**Rxylt1 (Ribitol-5-phosphate xylosyltransferase 1) in Mus musculus**

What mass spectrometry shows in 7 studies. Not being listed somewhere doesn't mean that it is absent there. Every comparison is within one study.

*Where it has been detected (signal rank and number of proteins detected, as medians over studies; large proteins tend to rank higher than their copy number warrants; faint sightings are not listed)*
- Y1 cells  #2300 of 3400 (1 study)
- colon epithelial cells  #3200 of 4700 (1 study)

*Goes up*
- membrane fraction of bone marrow cells from INR leukemic mice co-cultured with bone marrow endothelial cells | Compound 27 Elovl1 inhibitor (7 days) vs vehicle | 1.9x (n=3)
- EpCAM+ colonic epithelial cells sorted from distal colon of C57BL/6 mice | wild-type C. rodentium-attached cells (6 dpi) vs uninfected | 1.4x (n=3)
- EpCAM+ colonic epithelial cells sorted from distal colon of C57BL/6 mice | CRM12 C. rodentium-attached cells (6 dpi) vs uninfected | 1.3x (n=3)
- primary cortical neurons cultured from E16.5 C57BL/6 mouse embryos | NMDA-induced chemical LTD vs untreated | 1.3x (n=4)
- liver of male C57BL/6 mice | NPLC0393 vs no NPLC0393, both with CCl4 | 1.6x (n=3)
- sorted male germ cells from mouse testis | zygotene vs leptotene spermatocytes | 3.5x (n=3)